## Dmel\CG10898, LD28119p, Drosophila melanogaster

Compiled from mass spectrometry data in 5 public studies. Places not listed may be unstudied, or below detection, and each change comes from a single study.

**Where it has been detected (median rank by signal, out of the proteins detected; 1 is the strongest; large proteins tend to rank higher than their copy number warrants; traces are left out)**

- prepupa; rank 3900 of 6900 (1 study)
- head; rank 3700 of 5800 (2 studies, 3600 to 3900)

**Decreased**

- P. entomophila infection (16 h) vs uninfected — dissected guts of adult female Drosophila melanogaster — 1.7-fold (n=5)
- heterozygous dilp1 mutation vs mtDNA mutator alone — whole third instar Drosophila melanogaster larvae — 1.8-fold (n=4)